== Protocadherin gamma-B7 (PCDHGB7) in Homo sapiens ==

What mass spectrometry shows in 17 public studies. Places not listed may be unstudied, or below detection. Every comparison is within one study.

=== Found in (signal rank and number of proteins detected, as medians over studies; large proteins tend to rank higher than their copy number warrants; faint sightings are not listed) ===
brain: no. 2100 of 6300 (1 study)
LGG275 astrocytoma cells: no. 3200 of 5300 (1 study)
IMR-90 cells: no. 4000 of 7500 (1 study)
TIG-3 cells: no. 4300 of 6700 (1 study)
iPSC-derived neurons: no. 5000 of 7500 (2 studies, 4800 to 5200)
HUVEC: no. 5500 of 8500 (1 study)
cardiac endothelial cells: no. 5400 of 8400 (1 study)
valve interstitial cells: no. 5200 of 7600 (1 study)
1BR3-hTERT cells: no. 5100 of 7400 (1 study)
blood outgrowth endothelial cells: no. 5600 of 8300 (1 study)
liver endothelial cells: no. 5800 of 8400 (1 study)
aortic endothelial cells: no. 5900 of 8600 (1 study)

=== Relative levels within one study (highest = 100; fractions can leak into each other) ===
REH cells 100, NALM-16 cells 61, CCRF-CEM cells 23, 697 cells 20, down to MOLT-3 cells 13

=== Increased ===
6 Gy irradiation (48 h) vs untreated, in PBRM1 knockout cells [human 1BR3-hTERT immortalized fibroblasts]: 1.8x (n=2)
ATG12 knockout vs wild type [day-12 induced neurons derived from human H9 embryonic stem cells]: 2.9x (n=3)
ATG12 knockout vs wild type [human H9 embryonic stem cell-derived induced neurons at day 20 of differentiation]: 2.8x (n=4)
day 7 of neuronal differentiation vs undifferentiated iPSCs [human KOLF2.1J iPSCs differentiated into neurons in culture]: 1.8x (n=5)

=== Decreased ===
adrenocortical tumour vs normal adrenal tissue [adrenal gland tissue from children]: 1.5x (n=32)
15 h (M/early G1) vs 0 h after release from palbociclib arrest [human hTERT-RPE-1 cells synchronised with palbociclib]: 1.4x (n=2)
replicative senescent vs proliferative, both ATP-supplemented [NP-40-insoluble fraction of human IMR90 lung fibroblasts]: 6.6x (n=4)
replicative senescent vs proliferative [total lysate of human IMR90 lung fibroblasts]: 2.3x (n=4)
hydrogen peroxide (2 h, lysed 24 h later) vs untreated [proliferative early-passage human IMR90 lung fibroblasts]: quantified only in untreated (n=3)
day 2 vs day 0 of neuronal differentiation [H9 human embryonic stem cells differentiating into induced neurons by NGN2 induction]: 1.4x (n=2)
day 4 vs day 0 of neuronal differentiation [H9 human embryonic stem cells differentiating into induced neurons by NGN2 induction]: 2.6x (n=2)
day 6 vs day 0 of neuronal differentiation [H9 human embryonic stem cells differentiating into induced neurons by NGN2 induction]: 2.6x (n=2)
day 8 vs day 0 of neuronal differentiation [H9 human embryonic stem cells differentiating into induced neurons by NGN2 induction]: 2.7x (n=2); this study has 2 more such comparisons
iPSC 201B7 vs parental dermal fibroblasts [human induced pluripotent stem cells 201B7 vs human dermal fibroblasts HDF1388 in culture]: quantified only in Fibroblasts (n=3)
day 28 of neuronal differentiation vs undifferentiated iPSCs [human KOLF2.1J iPSCs differentiated into neurons in culture]: 1.7x (n=5)
aging vs control [human WI-38 fibroblast cells]: 1.9x

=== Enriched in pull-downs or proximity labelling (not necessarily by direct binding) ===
surface-biotinylated capture vs control capture, hypoxia [streptavidin pull-downs from patient-derived glioblastoma culture U3017MG]: quantified only in Surface hypoxia (n=3)
endocytosed biotinylated capture vs control capture, hypoxia [streptavidin pull-downs from patient-derived glioblastoma culture U3017MG]: quantified only in Endocytosed hypoxia (n=3)

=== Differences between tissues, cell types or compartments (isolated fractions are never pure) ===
extracellular vesicles vs whole cell lysate [Homo sapiens trophectoderm stem cells]: quantified only in EVs (n=6)